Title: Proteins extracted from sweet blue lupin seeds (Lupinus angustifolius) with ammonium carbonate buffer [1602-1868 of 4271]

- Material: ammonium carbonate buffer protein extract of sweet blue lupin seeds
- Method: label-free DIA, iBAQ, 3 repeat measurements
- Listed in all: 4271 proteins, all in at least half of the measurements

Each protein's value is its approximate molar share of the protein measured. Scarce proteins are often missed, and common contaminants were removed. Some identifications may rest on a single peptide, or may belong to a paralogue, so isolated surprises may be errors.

1602. TanjilG_30515 4-hydroxy-tetrahydrodipicolinate reductase [13 ppm]
1603. TanjilG_05219 Sulfite oxidase [13 ppm]
1604. Q9MD58 NADH dehydrogenase [ubiquinone] iron-sulfur protein 3 [13 ppm]
1605. TanjilG_25307 40S ribosomal protein S8 [13 ppm]
1606. TanjilG_04681 Tubulin beta chain [13 ppm]
1607. TanjilG_25795 Uncharacterized protein [13 ppm]
1608. TanjilG_22939 Cytochrome c domain-containing protein [13 ppm]
1609. TanjilG_32516 HECT-type E3 ubiquitin transferase [13 ppm]
1610. TanjilG_16600 acetylornithine transaminase [13 ppm]
1611. TanjilG_29818 Peptide N-acetyl-beta-D-glucosaminyl asparaginase amidase A N-terminal domain-containing protein [13 ppm]
1612. TanjilG_00840 non-specific serine/threonine protein kinase [13 ppm]
1613. TanjilG_09311 Peptide-methionine (R)-S-oxide reductase [13 ppm]
1614. A0A4P1RUU1 Serine-threonine kinase receptor-associated protein [13 ppm]
1615. TanjilG_29419 Uncharacterized protein [13 ppm]
1616. TanjilG_22808 Succinate dehydrogenase [ubiquinone] flavoprotein subunit, mitochondrial [13 ppm]
1617. TanjilG_07806 Ubiquitin receptor RAD23 [13 ppm]
1618. TanjilG_02464 Carbamoyl phosphate synthase small chain, chloroplastic [13 ppm]
1619. TanjilG_30977 Tonoplast intrinsic protein [13 ppm]
1620. TanjilG_23618 Large ribosomal subunit protein bL9c [13 ppm]
1621. A0A1J7G3H9 glucose-6-phosphate 1-epimerase [13 ppm]
1622. TanjilG_32935 Eukaryotic translation initiation factor 3 subunit L [13 ppm]
1623. TanjilG_21721 CS domain-containing protein [13 ppm]
1624. TanjilG_16316 RanBD1 domain-containing protein [13 ppm]
1625. TanjilG_21502 Lysosomal beta A mannosidase [13 ppm]
1626. TanjilG_05693 Uncharacterized protein [13 ppm]
1627. TanjilG_21152 Uncharacterized protein [13 ppm]
1628. TanjilG_05372 UspA domain-containing protein [12 ppm]
1629. TanjilG_23563 E3 UFM1-protein ligase 1 homolog [12 ppm]
1630. TanjilG_09889 AMP-dependent synthetase/ligase domain-containing protein [12 ppm]
1631. TanjilG_04444 RNA helicase [12 ppm]
1632. TanjilG_27128 Coatomer subunit zeta [12 ppm]
1633. TanjilG_01765 Uridine 5'-monophosphate synthase [12 ppm]
1634. TanjilG_25236 Large ribosomal subunit protein uL5c [12 ppm]
1635. TanjilG_06988 Chloride channel protein [12 ppm]
1636. TanjilG_30039 threonine synthase [12 ppm]
1637. TanjilG_06560 J domain-containing protein [12 ppm]
1638. TanjilG_13244 HVA22-like protein [12 ppm]
1639. TanjilG_00753 alanine--glyoxylate transaminase [12 ppm]
1640. TanjilG_14611 CBS domain-containing protein [12 ppm]
1641. TanjilG_09174 NAD(P)-binding domain-containing protein [12 ppm]
1642. TanjilG_16750 Uncharacterized protein [12 ppm]
1643. TanjilG_03498 30S ribosomal protein S3, chloroplastic [12 ppm]
1644. TanjilG_23965 Uncharacterized protein [12 ppm]
1645. TanjilG_16277 NADP-dependent oxidoreductase domain-containing protein [12 ppm]
1646. TanjilG_07934 Cullin-associated NEDD8-dissociated protein 1 [12 ppm]
1647. TanjilG_17526 Malate dehydrogenase [12 ppm]
1648. TanjilG_30831 MBD domain-containing protein [12 ppm]
1649. TanjilG_03870 Tryptophan--tRNA ligase, cytoplasmic [12 ppm]
1650. TanjilG_19564 Enoyl-CoA hydratase [12 ppm]
1651. TanjilG_20990 Heat shock 70 kDa protein 17 [12 ppm]
1652. TanjilG_19696 Dienelactone hydrolase domain-containing protein [12 ppm]
1653. TanjilG_25234 acyl-CoA hydrolase [12 ppm]
1654. TanjilG_13564 Galactokinase [12 ppm]
1655. TanjilG_22050 Vacuolar protein sorting-associated protein 35 [12 ppm]
1656. TanjilG_17667 DNA/RNA-binding protein Alba-like domain-containing protein [12 ppm]
1657. A0A1J7GCW0 Small nuclear ribonucleoprotein G [12 ppm]
1658. TanjilG_23118 Enoyl reductase (ER) domain-containing protein [12 ppm]
1659. TanjilG_22261 Uncharacterized protein [12 ppm]
1660. TanjilG_22555 DUF952 domain-containing protein [12 ppm]
1661. TanjilG_00848 GOLD domain-containing protein [12 ppm]
1662. TanjilG_19032 ribose-phosphate diphosphokinase [12 ppm]
1663. TanjilG_22077 Phosphoserine aminotransferase [12 ppm]
1664. TanjilG_31947 40S ribosomal protein S26 [12 ppm]
1665. TanjilG_31299 Carbamoyl phosphate synthase small chain, chloroplastic [12 ppm]
1666. TanjilG_18041 GDP-mannose 4,6-dehydratase [12 ppm]
1667. TanjilG_19740 HP domain-containing protein [12 ppm]
1668. TanjilG_22169 VHS domain-containing protein [12 ppm]
1669. TanjilG_15152 Dihydrolipoamide acetyltransferase component of pyruvate dehydrogenase complex [12 ppm]
1670. TanjilG_32856 protein-serine/threonine phosphatase [12 ppm]
1671. TanjilG_09336 RRM domain-containing protein [12 ppm]
1672. TanjilG_18120 Uncharacterized protein [12 ppm]
1673. TanjilG_12806 MPN domain-containing protein [12 ppm]
1674. TanjilG_12569 Malic enzyme [12 ppm]
1675. TanjilG_19070 Mitochondrial acidic protein MAM33 [12 ppm]
1676. TanjilG_29333 AT-hook motif nuclear-localized protein [12 ppm]
1677. TanjilG_10893 Malonyl-CoA:ACP transacylase (MAT) domain-containing protein [11 ppm]
1678. TanjilG_15334 Uncharacterized protein [11 ppm]
1679. TanjilG_21115 Glycoside hydrolase family 5 domain-containing protein [11 ppm]
1680. TanjilG_06046 Mitochondrial import receptor subunit TOM20 [11 ppm]
1681. A0A1J7G6T0 Cytochrome b-c1 complex subunit 6 [11 ppm]
1682. TanjilG_24078 Glutathione S-transferase 3, mitochondrial [11 ppm]
1683. TanjilG_02652 Aminotransferase class I/classII large domain-containing protein [11 ppm]
1684. TanjilG_05019 N-acyl-aliphatic-L-amino acid amidohydrolase [11 ppm]
1685. TanjilG_09351 Aminomethyltransferase [11 ppm]
1686. TanjilG_18298 Eukaryotic translation initiation factor 2A [11 ppm]
1687. TanjilG_25630 methylmalonate-semialdehyde dehydrogenase (CoA acylating) [11 ppm]
1688. TanjilG_11482 Sm-like protein LSM2 [11 ppm]
1689. TanjilG_06064 Eukaryotic translation initiation factor NCBP [11 ppm]
1690. TanjilG_04427 Peptidase M20 dimerisation domain-containing protein [11 ppm]
1691. TanjilG_13322 NADH-cytochrome b5 reductase [11 ppm]
1692. TanjilG_02951 Glycine cleavage system H protein [11 ppm]
1693. TanjilG_26234 Bifunctional inhibitor/plant lipid transfer protein/seed storage helical domain-containing protein [11 ppm]
1694. TanjilG_07988 Heat shock 70 kDa protein, mitochondrial [11 ppm]
1695. TanjilG_17296 phenylalanine--tRNA ligase [11 ppm]
1696. TanjilG_00502 Sigma 54 modulation/S30EA ribosomal protein C-terminal domain-containing protein [11 ppm]
1697. TanjilG_15418 Diphosphomevalonate decarboxylase [11 ppm]
1698. TanjilG_08873 Uncharacterized protein [11 ppm]
1699. TanjilG_04933 Beta-galactosidase [11 ppm]
1700. TanjilG_09156 Ent-kaurenoic acid oxidase [11 ppm]
1701. TanjilG_14088 Uncharacterized protein [11 ppm]
1702. TanjilG_08223 Polyadenylate-binding protein [11 ppm]
1703. TanjilG_11543 EF-hand domain-containing protein [11 ppm]
1704. TanjilG_00965 branched-chain-amino-acid transaminase [11 ppm]
1705. TanjilG_30127 Nuclear pore protein [11 ppm]
1706. TanjilG_24717 DNA damage-binding protein 1 [11 ppm]
1707. TanjilG_14789 PCI domain-containing protein [11 ppm]
1708. TanjilG_03551 NAD-dependent epimerase/dehydratase domain-containing protein [11 ppm]
1709. TanjilG_15171 Uncharacterized protein [11 ppm]
1710. TanjilG_15787 Uncharacterized protein [11 ppm]
1711. TanjilG_05123 chitinase [11 ppm]
1712. TanjilG_08327 40S ribosomal protein S8 [11 ppm]
1713. TanjilG_08155 Uncharacterized protein [11 ppm]
1714. TanjilG_03791 Isopropylmalate dehydrogenase-like domain-containing protein [11 ppm]
1715. TanjilG_22350 MHD1 domain-containing protein [11 ppm]
1716. TanjilG_18472 RRM domain-containing protein [11 ppm]
1717. TanjilG_28148 Glycine cleavage system H protein [11 ppm]
1718. A0A1J7I879 JAB1/MPN/MOV34 metalloenzyme domain-containing protein [11 ppm]
1719. TanjilG_11448 Dolichyl-diphosphooligosaccharide--protein glycosyltransferase subunit 1 [11 ppm]
1720. TanjilG_11880 Ribosomal protein L30 ferredoxin-like fold domain-containing protein [11 ppm]
1721. TanjilG_14659 Succinate dehydrogenase subunit 5, mitochondrial [11 ppm]
1722. A0A4P1R359 Ribosome biogenesis regulatory protein [11 ppm]
1723. TanjilG_20785 5-oxoprolinase [11 ppm]
1724. A0A1J7H023 SUI1 domain-containing protein [11 ppm]
1725. TanjilG_14533 soluble epoxide hydrolase [11 ppm]
1726. TanjilG_01208 Rho termination factor-like N-terminal domain-containing protein [11 ppm]
1727. TanjilG_20747 AP-1 complex subunit gamma [11 ppm]
1728. TanjilG_00250 Mitochondrial import inner membrane translocase subunit [11 ppm]
1729. A0A4P1QPP0 Casein kinase substrate phosphoprotein PP28 domain-containing protein [11 ppm]
1730. TanjilG_31926 OBG-type G domain-containing protein [11 ppm]
1731. TanjilG_11580 Cytochrome P450 71A1-like [11 ppm]
1732. TanjilG_13048 Thioredoxin domain-containing protein [11 ppm]
1733. TanjilG_05992 Peptidase M20 dimerisation domain-containing protein [11 ppm]
1734. TanjilG_09060 RNA helicase [11 ppm]
1735. A0A4P1QXI7 Sm domain-containing protein [11 ppm]
1736. TanjilG_29747 arginine--tRNA ligase [11 ppm]
1737. TanjilG_24372 gibberellin 2beta-dioxygenase [11 ppm]
1738. TanjilG_24312 ERBB-3 BINDING PROTEIN 1 [11 ppm]
1739. TanjilG_24226 Importin N-terminal domain-containing protein [11 ppm]
1740. TanjilG_22606 ACB domain-containing protein [10 ppm]
1741. TanjilG_25544 Uncharacterized protein [10 ppm]
1742. TanjilG_03814 NADH:flavin oxidoreductase/NADH oxidase N-terminal domain-containing protein [10 ppm]
1743. TanjilG_17070 ER lumen protein retaining receptor [10 ppm]
1744. TanjilG_30508 Eukaryotic translation initiation factor 4C [10 ppm]
1745. TanjilG_03832 Inositol polyphosphate multikinase [10 ppm]
1746. TanjilG_18324 Large ribosomal subunit protein uL15/eL18 domain-containing protein [10 ppm]
1747. TanjilG_12308 Outer envelope pore protein 21, chloroplastic [10 ppm]
1748. TanjilG_24588 Methylcrotonoyl-CoA carboxylase subunit alpha [10 ppm]
1749. TanjilG_11212 Rhodanese domain-containing protein [10 ppm]
1750. TanjilG_11196 Importin N-terminal domain-containing protein [10 ppm]
1751. TanjilG_02954 Peptidase S9 prolyl oligopeptidase catalytic domain-containing protein [10 ppm]
1752. TanjilG_31532 Bet v I/Major latex protein domain-containing protein [10 ppm]
1753. TanjilG_13075 Delta(3)-Delta(2)-enoyl-CoA isomerase [10 ppm]
1754. TanjilG_02780 GrpE protein homolog [10 ppm]
1755. TanjilG_29555 T-complex protein 1 subunit eta [10 ppm]
1756. TanjilG_04756 non-specific serine/threonine protein kinase [10 ppm]
1757. TanjilG_27283 Aminotransferase class I/classII large domain-containing protein [10 ppm]
1758. TanjilG_09951 diaminopimelate decarboxylase [10 ppm]
1759. TanjilG_13773 Rhamnogalacturonase A/B/Epimerase-like pectate lyase domain-containing protein [10 ppm]
1760. TanjilG_08250 Small ribosomal subunit protein uS9c [10 ppm]
1761. TanjilG_10070 Glutaredoxin domain-containing protein [10 ppm]
1762. TanjilG_25830 Uncharacterized protein [10 ppm]
1763. A0A4P1R5F4 peptidylprolyl isomerase [10 ppm]
1764. TanjilG_03882 ubiquitinyl hydrolase 1 [10 ppm]
1765. TanjilG_21323 Uncharacterized protein [10 ppm]
1766. TanjilG_16273 Uncharacterized protein [10 ppm]
1767. TanjilG_09240 DNA/pantothenate metabolism flavoprotein C-terminal domain-containing protein [10 ppm]
1768. TanjilG_10678 ER membrane protein complex subunit 10 [10 ppm]
1769. TanjilG_32132 Ureidoglycolate hydrolase [10 ppm]
1770. TanjilG_31137 Probable cytosolic iron-sulfur protein assembly protein CIAO1 homolog [10 ppm]
1771. TanjilG_26081 Uncharacterized protein [10 ppm]
1772. TanjilG_22888 Isopropylmalate dehydrogenase-like domain-containing protein [10 ppm]
1773. TanjilG_07941 Uncharacterized protein [10 ppm]
1774. TanjilG_17210 PUM-HD domain-containing protein [10 ppm]
1775. TanjilG_19314 Thioredoxin domain-containing protein [10 ppm]
1776. TanjilG_08002 Ubiquitin thioesterase [10 ppm]
1777. TanjilG_06304 Enoyl reductase (ER) domain-containing protein [10 ppm]
1778. TanjilG_13133 SEC1 family transport protein SLY1 [10 ppm]
1779. TanjilG_20282 3-phosphoshikimate 1-carboxyvinyltransferase [10 ppm]
1780. A0A1J7HL02 Histone H2A [10 ppm]
1781. TanjilG_24704 Formate--tetrahydrofolate ligase [10 ppm]
1782. TanjilG_28959 Glycosyltransferase [10 ppm]
1783. TanjilG_32844 Coatomer subunit beta [10 ppm]
1784. TanjilG_31371 Adenosylhomocysteinase [10 ppm]
1785. TanjilG_09184 Glutathione reductase [10 ppm]
1786. TanjilG_31943 Macro domain-containing protein [10 ppm]
1787. TanjilG_18317 Ubiquitin receptor RAD23 [10 ppm]
1788. A0A1J7FME5 Splicing factor Cactin [10 ppm]
1789. TanjilG_03112 Endoplasmic reticulum transmembrane protein [10 ppm]
1790. TanjilG_26769 Lipoxygenase [10 ppm]
1791. TanjilG_32007 Large ribosomal subunit protein uL14c [10 ppm]
1792. TanjilG_00429 Phosphosulfolactate synthase [9.9 ppm]
1793. TanjilG_15686 RWD domain-containing protein [9.9 ppm]
1794. TanjilG_16464 Uncharacterized protein [9.9 ppm]
1795. TanjilG_14528 RRM domain-containing protein [9.9 ppm]
1796. TanjilG_18237 Selenoprotein O [9.8 ppm]
1797. TanjilG_14558 Uncharacterized protein [9.8 ppm]
1798. TanjilG_08000 MORF/ORRM1/DAG-like MORF domain-containing protein [9.8 ppm]
1799. TanjilG_09946 Uncharacterized protein [9.8 ppm]
1800. TanjilG_08882 Nuclear cap-binding protein subunit 1 [9.8 ppm]
1801. TanjilG_17668 PCI domain-containing protein [9.8 ppm]
1802. TanjilG_17764 Glycosyltransferase [9.8 ppm]
1803. A0A4P1QWX0 Aminotransferase class I/classII large domain-containing protein [9.8 ppm]
1804. TanjilG_12458 CN hydrolase domain-containing protein [9.7 ppm]
1805. TanjilG_03023 26S proteasome non-ATPase regulatory subunit 2 homolog [9.7 ppm]
1806. TanjilG_02899 Anaphase-promoting complex subunit 4 WD40 domain-containing protein [9.7 ppm]
1807. A0A4P1QQ32 Pectinesterase inhibitor domain-containing protein [9.7 ppm]
1808. TanjilG_31684 EF-hand domain-containing protein [9.7 ppm]
1809. TanjilG_09633 AAA+ ATPase domain-containing protein [9.7 ppm]
1810. TanjilG_05701 DEK-C domain-containing protein [9.7 ppm]
1811. TanjilG_00269 Tryptophan synthase [9.7 ppm]
1812. TanjilG_21551 Small ribosomal subunit protein uS2 [9.7 ppm]
1813. TanjilG_30107 Coatomer subunit beta' [9.6 ppm]
1814. TanjilG_32273 Pathogen-related protein [9.6 ppm]
1815. TanjilG_26330 malate dehydrogenase [9.6 ppm]
1816. TanjilG_18730 J domain-containing protein [9.6 ppm]
1817. TanjilG_08533 GOLD domain-containing protein [9.6 ppm]
1818. TanjilG_00845 FAS1 domain-containing protein [9.6 ppm]
1819. TanjilG_21075 acyl-CoA oxidase [9.5 ppm]
1820. TanjilG_26750 Cysteine proteinase inhibitor [9.5 ppm]
1821. TanjilG_32619 Ras-related protein RHN1 [9.5 ppm]
1822. A0A1J7GS57 Histone H3 [9.5 ppm]
1823. TanjilG_32450 Splicing factor subunit [9.4 ppm]
1824. TanjilG_17068 diphthine methyl ester synthase [9.4 ppm]
1825. A0A4P1R6M5 PHD finger protein ALFIN-LIKE [9.4 ppm]
1826. TanjilG_21772 COP9 signalosome complex subunit 2 [9.4 ppm]
1827. TanjilG_15767 Phosphomannomutase [9.4 ppm]
1828. TanjilG_12324 Catalase [9.4 ppm]
1829. TanjilG_29420 60S ribosomal export protein NMD3 [9.4 ppm]
1830. TanjilG_13636 Glucose-6-phosphate 1-dehydrogenase [9.4 ppm]
1831. TanjilG_04713 Eukaryotic translation initiation factor 5B [9.3 ppm]
1832. TanjilG_18950 Small ubiquitin-related modifier [9.3 ppm]
1833. TanjilG_31424 Ubiquitin-like 1-activating enzyme E1A [9.3 ppm]
1834. TanjilG_32671 fructokinase [9.3 ppm]
1835. TanjilG_30213 Thioredoxin domain-containing protein [9.2 ppm]
1836. TanjilG_29652 Aconitate hydratase [9.2 ppm]
1837. TanjilG_09715 Transmembrane protein [9.2 ppm]
1838. TanjilG_21669 Uncharacterized protein [9.2 ppm]
1839. TanjilG_16718 Fiber protein fb15 [9.2 ppm]
1840. TanjilG_02786 3'-5' exonuclease domain-containing protein [9.2 ppm]
1841. TanjilG_32259 ATP-dependent Clp protease proteolytic subunit [9.1 ppm]
1842. TanjilG_18200 Sulfurtransferase [9.1 ppm]
1843. TanjilG_08504 Pyruvate dehydrogenase E1 component subunit alpha [9.1 ppm]
1844. TanjilG_06041 Phosducin domain-containing protein [9.1 ppm]
1845. TanjilG_09682 Glutamate decarboxylase [9.1 ppm]
1846. TanjilG_08088 Aconitase/3-isopropylmalate dehydratase large subunit alpha/beta/alpha domain-containing protein [9.1 ppm]
1847. A0A1J7GM84 Expansin [9.1 ppm]
1848. A0A4P1R3T8 Uncharacterized protein [9 ppm]
1849. TanjilG_10340 alcohol dehydrogenase [9 ppm]
1850. TanjilG_14285 Cytochrome c oxidase subunit 6a [9 ppm]
1851. TanjilG_00170 Mitogen-activated protein kinase [9 ppm]
1852. TanjilG_19999 Histidine kinase/HSP90-like ATPase domain-containing protein [9 ppm]
1853. TanjilG_19652 Methylenetetrahydrofolate reductase [9 ppm]
1854. TanjilG_30051 Nucleosome assembly protein [9 ppm]
1855. TanjilG_29130 small monomeric GTPase [9 ppm]
1856. TanjilG_19337 C2H2-type domain-containing protein [8.9 ppm]
1857. TanjilG_18724 RNA helicase [8.9 ppm]
1858. TanjilG_01166 protein-serine/threonine phosphatase [8.9 ppm]
1859. TanjilG_29900 5'-deoxynucleotidase [8.9 ppm]
1860. A0A4P1R6W1 AP complex subunit sigma [8.9 ppm]
1861. TanjilG_03934 Uncharacterized protein [8.9 ppm]
1862. TanjilG_22219 S-methyl-5-thioribose kinase [8.8 ppm]
1863. TanjilG_20970 Nuclear pore complex protein Nup85 [8.8 ppm]
1864. TanjilG_31627 Ketoreductase domain-containing protein [8.8 ppm]
1865. TanjilG_04630 Cns1/TTC4 wheel domain-containing protein [8.8 ppm]
1866. TanjilG_04124 RRM domain-containing protein [8.8 ppm]
1867. TanjilG_05919 xanthine dehydrogenase [8.8 ppm]
1868. TanjilG_29748 Profilin [8.8 ppm]